== Telomerase-binding protein EST1A (SMG6), Homo sapiens [Q86US8] ==

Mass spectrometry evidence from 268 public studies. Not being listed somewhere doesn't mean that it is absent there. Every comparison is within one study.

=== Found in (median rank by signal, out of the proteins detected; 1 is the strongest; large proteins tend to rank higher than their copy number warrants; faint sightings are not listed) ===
embryoid bodies: no. 1300 of 7200 (1 study)
soleus muscle: no. 1400 of 5800 (1 study)
fibroblasts (Homo sapiens with Murine respirovirus): no. 1600 of 7300 (1 study)
AsPC-1 cells: no. 1800 of 6700 (1 study)
cultured cancer cells: no. 2000 of 8300 (1 study)
KBM-7 cells: no. 2000 of 7500 (1 study)
colon organoids: no. 1900 of 6800 (1 study)
giant cell tumor of bone cells: no. 1900 of 7000 (1 study)
EBC-1 cells: no. 1900 of 7100 (1 study)
iPSC-derived neural cells: no. 2100 of 8300 (1 study)
tumor pericytes: no. 1800 of 5600 (1 study)
LM2 cells: no. 2000 of 7400 (1 study)
LNCaP cells: no. 2000 of 6500 (2 studies, 1900 to 2100)
urothelial cells (Homo sapiens with BK polyomavirus): no. 2200 of 7500 (1 study)
bone marrow mesenchymal stem cells: no. 2200 of 7100 (1 study)
NALM-6 cells: no. 2500 of 8100 (1 study)
osteoblasts: no. 2300 of 7100 (1 study)
HEK293 Flp-In cells: no. 2600 of 8400 (1 study)
foreskin fibroblasts: no. 2400 of 7200 (1 study)
Flp-In 293 cells: no. 2500 of 7700 (1 study)
osteosarcoma cells: no. 2400 of 7100 (1 study)
ARPE-19 cells: no. 2700 of 8300 (1 study)
BT-549 cells: no. 2500 of 7500 (1 study)
T-ALL cells: no. 2600 of 7500 (1 study)
urothelial cells: no. 2700 of 7500 (1 study)
TEX cells: no. 2500 of 6800 (1 study)
OCI-Ly1 cells: no. 2800 of 7900 (1 study)
KM12C cells: no. 2600 of 6800 (1 study)
kidney tubular epithelial cells: no. 3100 of 9200 (1 study)
colon cancer cells: no. 2500 of 6100 (1 study)
GSC456 glioblastoma stem cells: no. 2700 of 7000 (1 study)
stem cell-derived cerebral organoids: no. 2400 of 5600 (1 study)
renal proximal tubular epithelial cells: no. 2800 of 7500 (1 study)
HUVEC-CS cells: no. 2500 of 5900 (1 study)
renal proximal tubular epithelial cells (Homo sapiens with BK polyomavirus): no. 2900 of 7500 (1 study)
SK-BR-3 cells: no. 1900 of 3200 (1 study)
iPSC-derived neuronal cells: no. 2900 of 7600 (1 study)
embryonic stem cells: no. 3300 of 9300 (2 studies, 2900 to 3600)
Hs 578T cells: no. 2500 of 5500 (1 study)
OVCAR-8 cells: no. 2800 of 6300 (2 studies, 2700 to 2900)
memory T cells: no. 2600 of 5500 (1 study)
testis: no. 2700 of 5700 (1 study)
VCaP cells: no. 3000 of 7100 (1 study)
ERα-CALUX cells: no. 2500 of 4700 (1 study)
MRC-5 cells: no. 2800 of 5900 (1 study)
BT-20 cells: no. 3300 of 8100 (1 study)
lentoid bodies: no. 3400 of 8700 (1 study)
MRC-5 cells (Homo sapiens with Simian adenovirus Y25 with Severe acute respiratory syndrome coronavirus 2): no. 2800 of 5900 (1 study)
MAST109 cells: no. 3400 of 8700 (1 study)
SaOS-2 cells: no. 3100 of 7000 (1 study)
Mast97 cells: no. 3500 of 8700 (1 study)
ovarian clear cell carcinoma cells: no. 2900 of 6100 (1 study)
HaCaT cells (Homo sapiens with Human alphaherpesvirus 1): no. 2900 of 5800 (1 study)
hepatic stellate cells: no. 3000 of 6400 (1 study)
RC-K8 cells: no. 3400 of 7800 (1 study)
HaCaT cells: no. 3500 of 8400 (3 studies, 2700 to 5000)
KM12SM cells: no. 3200 of 6700 (1 study)
HEL cells: no. 2900 of 5500 (1 study)
KM12 cells: no. 3200 of 6700 (1 study)
A2780 cells: no. 2800 of 4900 (1 study)
JJN-3 cells: no. 3600 of 8400 (1 study)
HEK293T cells: no. 3400 of 7400 (14 studies, middle half 3100 to 4200)
fibroblasts: no. 3400 of 7500 (2 studies, 1700 to 5200)
HEK293T cells (Homo sapiens with Severe acute respiratory syndrome coronavirus 2): no. 2900 of 5200 (1 study)
OV231 cells: no. 3500 of 7200 (1 study)
A549-ACE2 cells: no. 3200 of 6300 (1 study)
TIG-3 cells: no. 3300 of 6700 (1 study)
GAMG cells: no. 3400 of 7000 (2 studies, 2700 to 4200)
induced neurons: no. 3600 of 7600 (3 studies, 2200 to 4500)
LS180 cells: no. 4300 of 11000 (1 study)
K562 cells: no. 3700 of 7700 (4 studies, 2500 to 4500)
A549-ACE2 cells (Homo sapiens with Severe acute respiratory syndrome coronavirus 2): no. 3300 of 6300 (1 study)
H1299 cells: no. 3600 of 7500 (2 studies, 2400 to 4800)
OCI-AML3 cells: no. 2700 of 4100 (1 study)
LNCaP AI cells: no. 3500 of 6700 (1 study)
ES-2 cells: no. 2900 of 4800 (1 study)
1BR3-hTERT cells: no. 3600 of 7400 (1 study)
A549 cells (Homo sapiens with Influenza A virus): no. 3600 of 7100 (4 studies, 2100 to 4100)
RKO cells: no. 3600 of 7300 (3 studies, 2700 to 3900)
SW620 cells: no. 3500 of 6800 (3 studies, 2100 to 4100)
OVCAR-3 cells: no. 3600 of 7300 (1 study)
Burkitt lymphoma tumor: no. 3000 of 4900 (1 study)
hTERT RPE-1 cells: no. 3800 of 7800 (2 studies, 3300 to 4200)
A375 cells: no. 3800 of 8000 (3 studies, 3200 to 5000)
iPSC-derived astrocytes (Homo sapiens with JC polyomavirus): no. 3700 of 7600 (1 study)
KCNR cells: no. 4000 of 8700 (1 study)
DAOY cells: no. 3600 of 7000 (1 study)
hESC-derived organoids: no. 3600 of 7200 (1 study)
NCI-H929 cells: no. 4000 of 8500 (1 study)
iPSC-derived dopaminergic neurons: no. 4100 of 8800 (1 study)
NT2-D1 cells: no. 3100 of 5000 (1 study)
naive T cells: no. 3200 of 5400 (1 study)
induced pluripotent stem cells: no. 3900 of 7800 (11 studies, middle half 3200 to 4100)
HT-1080 cells: no. 4100 of 8500 (2 studies, 3900 to 4200)
LX-2 cells: no. 3800 of 7300 (2 studies, 3700 to 3900)
D283 Med cells: no. 4300 of 9600 (1 study)
K029A cells: no. 3600 of 6600 (1 study)
22Rv1 cells: no. 3800 of 7300 (1 study)
1321N1 cells: no. 4600 of 11000 (1 study)
HEK293 cells: no. 3800 of 7200 (11 studies, middle half 3600 to 4300)
MM.1S cells: no. 4100 of 8300 (1 study)
HAP1 cells: no. 3800 of 7100 (9 studies, middle half 2100 to 4400)
IGROV1 cells: no. 3200 of 5200 (1 study)
MOLT-4 cells: no. 3200 of 5000 (1 study)
SK-MEL-28 cells: no. 4700 of 11000 (1 study)
SH-SY5Y cells: no. 4200 of 8700 (7 studies, 700 to 5300)
Jurkat cells: no. 3900 of 7500 (9 studies, middle half 2500 to 4500)
mesenchymal stem cells: no. 3700 of 6900 (2 studies, 3000 to 4400)
MDA-MB-468 cells: no. 4700 of 11000 (1 study)
neural progenitor cells: no. 3900 of 7500 (2 studies, 3200 to 4600)
Caco-2 cells (Homo sapiens with Severe acute respiratory syndrome coronavirus 2): no. 3000 of 4500 (1 study)
MEL202 R625G-DEG cells: no. 4000 of 7900 (1 study)
EA.hy926 cells: no. 4000 of 7900 (2 studies, 3900 to 4200)
A549 cells (Homo sapiens with Simian adenovirus Y25 with Severe acute respiratory syndrome coronavirus 2): no. 3600 of 6400 (1 study)
A549 cells: no. 3900 of 7400 (14 studies, middle half 3300 to 4200)
SEM cells: no. 4100 of 8100 (1 study)
iPSC-derived neurons: no. 4000 of 7500 (4 studies, 2900 to 5000)
OPM-2 cells: no. 4200 of 8100 (1 study)
HCT116 cells: no. 4100 of 7800 (7 studies, 2900 to 5700)
MCF-7 cells: no. 4100 of 7800 (9 studies, middle half 2800 to 4800)
neural stem cells: no. 4300 of 8400 (2 studies)
NIH:OVCAR-3 cells: no. 3300 of 4900 (1 study)
iPSC-derived midbrain progenitor cells: no. 3800 of 6700 (1 study)
U2OS cells: no. 4000 of 7000 (10 studies, middle half 3100 to 4900)
SW480 cells: no. 4100 of 7400 (4 studies, 2500 to 5600)
A549 cells (Homo sapiens with Influenza B virus): no. 3400 of 5300 (1 study)
GP2d cells: no. 3700 of 6200 (1 study)
fibroblasts (Homo sapiens with human cytomegalovirus): no. 3900 of 6600 (1 study)
NCI-H1975 cells: no. 4300 of 7900 (1 study)
cultured breast cell line: no. 4000 of 6900 (1 study)
HFFF2 cells: no. 3900 of 6700 (1 study)
cerebral organoids: no. 4300 of 7800 (1 study)
MIA PaCa-2 cells: no. 3800 of 6100 (4 studies, 3100 to 3800)
HFFF2 cells (Homo sapiens with Human betaherpesvirus 5): no. 4000 of 6800 (1 study)
T24 cells: no. 4300 of 7700 (2 studies, 3000 to 5500)
CaOV3 cells: no. 3500 of 5000 (1 study)
HFFF-TERT fibroblasts (Homo sapiens with human cytomegalovirus): no. 3800 of 5800 (1 study)
Flp-In T-REx 293 cells: no. 4500 of 8300 (1 study)
U937 cells: no. 4200 of 7300 (1 study)
patient-derived tumoroids: no. 4100 of 6600 (1 study)
A549 cells (Homo sapiens with Human adenovirus C serotype 5): no. 3700 of 5600 (1 study)
A673 cells: no. 4000 of 6300 (1 study)
Huh7 cells: no. 5100 of 10000 (2 studies, 4100 to 6000)
PEO1 cells: no. 4000 of 6300 (1 study)
MFM223 and MDA-MB-231 cells: no. 4200 of 6900 (1 study)
U-87 MG cells: no. 4500 of 7900 (2 studies, 4400 to 4500)
prefrontal cortex: no. 4700 of 8500 (1 study)
trophectoderm-like cells: no. 4700 of 8600 (1 study)
umbilical vein endothelial cells: no. 4200 of 6700 (1 study)
COR-L24 cells: no. 4700 of 8500 (1 study)
iPSC-derived cardiac cells: no. 4200 of 6800 (1 study)
A549-hACE2 cells (Homo sapiens with Severe acute respiratory syndrome coronavirus 2): no. 4200 of 6700 (1 study)
RCC4 cells: no. 4100 of 6300 (1 study)
HFFF-TERT fibroblasts (Homo sapiens with Human betaherpesvirus 5): no. 4300 of 7000 (2 studies, 3800 to 4800)
SNU-C5 cells: no. 4600 of 8000 (1 study)
SNU-C5 cells (Homo sapiens with Escherichia coli): no. 5000 of 9100 (1 study)
valve interstitial cells: no. 4500 of 7600 (1 study)
MDA-MB-231 cells: no. 4400 of 7000 (7 studies, 2300 to 4900)
prostate cancer cells: no. 5200 of 9600 (1 study)
PC-3 cells: no. 4600 of 7500 (1 study)
A549-hACE2 cells: no. 4300 of 6700 (1 study)
OV81.2 cells: no. 4500 of 7200 (1 study)
LPS141 cells: no. 4800 of 8200 (1 study)
BLM cells: no. 4700 of 7700 (1 study)
MV4-11 cells: no. 4600 of 7400 (3 studies, 4500 to 5300)
glioblastoma cells: no. 5000 of 8700 (2 studies, 4200 to 5800)
LP-1 cells: no. 4900 of 8100 (1 study)
cholangiocytes: no. 4700 of 7500 (1 study)
A-498 cells: no. 4700 of 7400 (1 study)
HepG2 cells: no. 5000 of 8000 (8 studies, middle half 4300 to 5400)
white matter: no. 4600 of 6900 (1 study)
DLD-1 cells: no. 5000 of 8100 (2 studies, 3900 to 6200)
SUM159PT cells: no. 4500 of 6400 (1 study)
Ishikawa cells: no. 4600 of 6800 (1 study)
liver sinusoidal endothelial cells: no. 4600 of 6800 (1 study)
T-REx-293 cells: no. 5300 of 8900 (1 study)
HT-29 cells: no. 4900 of 7500 (3 studies, 3200 to 6400)
pancreatic neuroendocrine neoplasm: no. 4700 of 7000 (1 study)
cardiac organoids: no. 4600 of 6600 (1 study)
N/TERT-1 keratinocytes: no. 4700 of 6900 (1 study)
KYSE-270 cells: no. 5100 of 8300 (1 study)
NCI-H2030 cells: no. 5000 of 7900 (1 study)
SK-MEL-147 cells: no. 5200 of 8000 (1 study)
lymphoma cell lines: no. 5600 of 9100 (1 study)
CD4+ T cells: no. 5200 of 7700 (2 studies, 5200 to 5300)
iPSC-derived cardiomyocytes: no. 6500 of 11000 (1 study)
medulloblastoma: no. 5700 of 8200 (1 study)
medulloblastoma tumor: no. 5800 of 8300 (1 study)
NCI-H660 cells: no. 6400 of 9500 (1 study)

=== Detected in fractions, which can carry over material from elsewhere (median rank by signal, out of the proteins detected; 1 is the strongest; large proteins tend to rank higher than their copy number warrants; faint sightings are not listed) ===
virions (Zaire ebolavirus with Homo sapiens): no. 890 of 3300 (1 study)

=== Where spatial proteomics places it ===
nucleus: U2OS cells, CFBE41o- cells
cytosol, including cytoskeleton: HCC827 cells

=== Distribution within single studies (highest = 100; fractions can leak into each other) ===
hepatic stellate cells 100, liver sinusoidal endothelial cells 21
induced pluripotent stem cells 100, RKO cells 72, HT-29 cells 56
AsPC-1 cells 100, MIA PaCa-2 cells 21, SW1990 cells 13, PANC-1 cells 8, down to HPAC cells 2

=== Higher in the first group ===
EBV infection (4 days) vs uninfected [primary B cells isolated from human peripheral blood and cultured]: 1.4x (n=3)
EBV infection (7 days) vs uninfected [primary B cells isolated from human peripheral blood and cultured]: 1.4x (n=3)
EBV infection (14 days) vs uninfected [primary B cells isolated from human peripheral blood and cultured]: 1.5x (n=3)
EBV infection (28 days) vs uninfected [primary B cells isolated from human peripheral blood and cultured]: 1.5x (n=3)
STM METTL3 inhibitor vs DMSO [cultured human cells]: 1.3x (n=4)
iPSC 201B7 vs parental dermal fibroblasts [human induced pluripotent stem cells 201B7 vs human dermal fibroblasts HDF1388 in culture]: 3.1x (n=3)
chronic BRAF-inhibitor resistant vs parental, both DMSO-treated [human K029A melanoma cells]: 1.6x (n=3)
48 h after enzymatic dissociation vs undissociated monolayer [human induced pluripotent stem cell-derived retinal pigment epithelium monolayers]: 1.4x (n=3)
differentiated vs undifferentiated, wild type [human SH-SY5Y neuroblastoma cells]: 2.3x (n=3)
500 nM decitabine vs untreated [human SKOV3-IP1 ovarian cancer cells]: quantified only in decitabine (n=3)

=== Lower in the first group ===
PR8 wild-type influenza A virus infection vs mock [human A549 cells]: 1.5x (n=6)
cortical organoids (IDMA medium) vs undifferentiated iPSCs [10-week cortical organoids differentiated from human induced pluripotent stem cells vs human induced pluripotent stem cells (UCLiOO017-A-1 line)]: 3.5x (n=3)
cortical organoids (BrainPhys medium) vs undifferentiated iPSCs [10-week cortical organoids differentiated from human induced pluripotent stem cells vs human induced pluripotent stem cells (UCLiOO017-A-1 line)]: 3.2x (n=3)
embryoid body differentiation vs undifferentiated stem cells [embryoid bodies differentiated from human HS980 embryonic stem cells vs human HS980 embryonic stem cells]: 1.3x (n=3)
hypoxia (1% O2, 1 week) vs normoxia (21% O2) [human HEK293 wild-type cells]: 2.1x (n=3)
MG132 vs DMSO in cysteine-free medium [human HEK293T cells]: 1.6x (n=4)
Torin2 (24 h) vs DMSO [human HMC3 microglial cells]: 1.7x (n=3)
NCGC-6782 (1 µM, 24 h) vs DMSO [human HT-1080 cells]: 1.6x (n=4)
10 µM DUBTAC A1 (48 h) vs DMSO [human Huh7 cells]: 1.7x (n=3)
day 17 of differentiation vs day 0 [human induced pluripotent stem cells differentiated into keratinocytes in culture]: 1.7x (n=5)
day 7 of neuronal differentiation vs undifferentiated iPSCs [human KOLF2.1J iPSCs differentiated into neurons in culture]: 1.6x (n=5)
day 10 of neuronal differentiation vs undifferentiated iPSCs [human KOLF2.1J iPSCs differentiated into neurons in culture]: 1.6x (n=5)
day 14 of neuronal differentiation vs undifferentiated iPSCs [human KOLF2.1J iPSCs differentiated into neurons in culture]: 1.5x (n=5)
day 21 of neuronal differentiation vs undifferentiated iPSCs [human KOLF2.1J iPSCs differentiated into neurons in culture]: 2x (n=5)
day 28 of neuronal differentiation vs undifferentiated iPSCs [human KOLF2.1J iPSCs differentiated into neurons in culture]: 1.9x (n=5)
day 5 vs day 0 of doxycycline-induced NGN3 differentiation [human NGN3-inducible iPSC-derived neurons (NGN3m line) differentiated in culture]: 1.5x (n=3)
day 17 of differentiation vs day 0 iPSCs [human Ff-I01 iPSCs differentiated into hepatocyte-like cells in 2D culture]: 2.3x (n=2)
day 21 of differentiation vs day 0 iPSCs [human Ff-I01 iPSCs differentiated into hepatocyte-like cells in 2D culture]: 1.6x (n=3)
differentiation day 3 (72 h) vs proliferating myoblasts (day -1) [immortalized human KM155C25 skeletal muscle satellite cells]: 1.3x (n=3)
long-term estrogen deprivation vs parental regular medium [human MCF7 breast cancer cells]: 1.5x (n=3)
hydroxychloroquine vs water control [human MIA PaCa-2 pancreatic cancer cells]: quantified only in control (n=3)
wheldone (1 µM, 24 h) vs DMSO [human OVCAR3 ovarian cancer cells]: 1.5x (n=3)
day 59 duct-like organoids vs day 13 pancreatic progenitors [pancreatic cells differentiated in vitro from human embryonic stem cell line HUES8]: 1.6x (n=3)
5 uM brequinar (24 h) vs DMSO [human PaTu-8988T pancreatic cancer cells]: 1.4x (n=3)
KSFM vs MEM culture medium in RWPE-1 cells [human RWPE-1 benign prostate epithelial cells]: 1.5x (n=3)
Pladienolide B (1.5 nM, 48 h) vs untreated [human SW620 colorectal adenocarcinoma cells]: 1.3x (n=3)
H2O2 (60 min) vs untreated [chromatin fraction of human U2OS cells]: 1.8x (n=4)

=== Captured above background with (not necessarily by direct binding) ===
Nsp1 pull-down vs control pull-down [affinity purifications from human cells expressing SARS-CoV-2 Nsp1]: quantified only in Nsp1 (n=3)
FLAG-TurboID-UPF1 vs FLAG-TurboID alone, in SMG7 knockout cells [streptavidin pull-downs of biotinylated proteins from human Flp-In T-REx 293 cells expressing FLAG-TurboID constructs]: quantified only in UPF1 SMG7 KO (n=3)
FLAG-TurboID-UPF1 vs FLAG-TurboID alone, in SMG7 knockout cells with SMG5 knockdown [streptavidin pull-downs of biotinylated proteins from human Flp-In T-REx 293 cells expressing FLAG-TurboID constructs]: quantified only in UPF1 KO+SMG5 KD (n=3)
anti-ADAR1 IP vs IgG IP [anti-ADAR1 pull-downs from human Flp-In T-REx 293 cells vs anti-IgG pull-downs from human Flp-In T-REx 293 cells]: quantified only in ADAR1 IP (n=6)
BirA-SMN vs BirA alone [streptavidin pull-downs of biotinylated proteins from human HEK293T cells expressing BirA fusions]: quantified only in BirA-SMN (n=3)
wild-type ZFP36L1-APEX2 pull-down vs GFP-APEX2 control [streptavidin pull-downs of APEX2-labelled proteins from human HEK293T cells expressing APEX2 fusion constructs]: 2.1x (n=3)
GFP-WDFY2 pull-down vs GFP alone [GFP-Trap pull-downs from human hTERT-RPE1 cells stably expressing GFP-WDFY2 vs GFP-Trap pull-downs from human hTERT-RPE1 cells stably expressing GFP]: quantified only in GFP-WDFY2 (n=3)
MCL1 pull-down vs control IgG, in control siRNA cells [immunoprecipitates from human U2OS cells]: quantified only in MCL1 IP, control siRNA (n=3)
MX2-TurboID fusion vs TurboID released from MX2 (T2A control), no interferon [streptavidin pull-downs of biotinylated proteins from human U87-MG cells expressing doxycycline-induced MX2 constructs with TurboID]: 2.5x (n=4)
MX2-TurboID fusion vs TurboID released from MX2 (T2A control), both infected with HSV-1 [streptavidin pull-downs of biotinylated proteins from human U87-MG cells expressing doxycycline-induced MX2 constructs with TurboID]: 2.5x (n=4)

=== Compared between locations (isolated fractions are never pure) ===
HT-29 cells vs iPSCs [Homo sapiens]: 1.8x lower (n=3)
RKO cells vs iPSCs [Homo sapiens]: 1.4x lower (n=3)

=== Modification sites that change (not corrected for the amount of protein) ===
S203 phosphorylation (Q86US8): USP7 inhibitor (2 h) vs untreated [human retinal pigment epithelial cells]: 1.3x lower (n=3)
S28 phosphorylation (Q86US8): 10% serum (10 min) vs untreated [human BT-474 cells]: 8.4x lower (n=4)
S28 phosphorylation (Q86US8): 10% serum (10 min) vs untreated [human cardiac myocytes (HCM) in culture]: 1.8x lower (n=4)
S28 phosphorylation (Q86US8): 10% serum (10 min) vs untreated [human DLD-1 cells]: 28x lower (n=4)
S332 phosphorylation (Q86US8): USP7 inhibitor (2 h) vs untreated [human retinal pigment epithelial cells]: 1.3x higher (n=3)
S332 phosphorylation (Q86US8): DYRK1B-SFB overexpression (doxycycline, 36 h) vs DYRK1B control line [human RPE1 epithelial cells]: 1.3x higher (n=2)
S363 phosphorylation (Q86US8): 10% serum (10 min) vs untreated [human DLD-1 cells]: 2.4x lower (n=4)
S424 phosphorylation (Q86US8): HBSS starvation (1 h) vs fed DMEM [human A549 cells]: 2.2x lower (n=6)
S438 phosphorylation (Q86US8): 30 min anti-IgM stimulation vs unstimulated, both with DMSO solvent [human BL-2 Burkitt lymphoma cells]: 1.8x lower (n=2)
S438 phosphorylation (Q86US8): vvDD-IL2 vaccinia virus infection vs mock [human PANC-1 pancreatic carcinoma cells]: 1.4x lower (n=4)
S438 phosphorylation (Q86US8): USP7 inhibitor (4 h) vs untreated [human retinal pigment epithelial cells]: 1.4x higher (n=2)
S438 phosphorylation (Q86US8): okadaic acid vs untreated [human retinal pigment epithelial cells]: 2.3x higher (n=3)
S484 phosphorylation (Q86US8): activation for 15 min vs unstimulated [human Jurkat T cells]: 4.2x higher (n=3)
S484 phosphorylation (Q86US8): activation for 6 h vs unstimulated [human Jurkat T cells]: 6.5x higher (n=3)
S484 phosphorylation (Q86US8): activation for 18 h vs unstimulated [human Jurkat T cells]: 3.6x higher (n=3)
S484 phosphorylation (Q86US8): trametinib (1 µM, 2 h) vs DMSO [human WM239a melanoma cells stably expressing BRAF V600E]: 2.5x lower (n=4)
S870 phosphorylation (Q86US8): 4 days vs 0 min of differentiation [human pluripotent stem cells differentiating into cerebral organoids]: 1.9x higher (n=4)
S882 phosphorylation (Q86US8): 30 min anti-IgM stimulation vs unstimulated, both with DMSO solvent [human BL-2 Burkitt lymphoma cells]: 1.4x lower (n=2)
T353 phosphorylation (Q86US8): 10% serum (10 min) vs untreated [human BT-474 cells]: 14x lower (n=4)
T353 phosphorylation (Q86US8): 10% serum (10 min) vs untreated [human cardiac myocytes (HCM) in culture]: 4.9x lower (n=4)
T479 phosphorylation (Q86US8): activation for 15 min vs unstimulated [human Jurkat T cells]: 3x higher (n=3)
T479 phosphorylation (Q86US8): activation for 6 h vs unstimulated [human Jurkat T cells]: 4.9x higher (n=3)
T479 phosphorylation (Q86US8): activation for 18 h vs unstimulated [human Jurkat T cells]: 3.1x higher (n=3)
T479 phosphorylation (Q86US8): 2 µM rosiglitazone vs solvent control [differentiated human SGBS adipocytes at day 12]: 2.3x lower (n=4)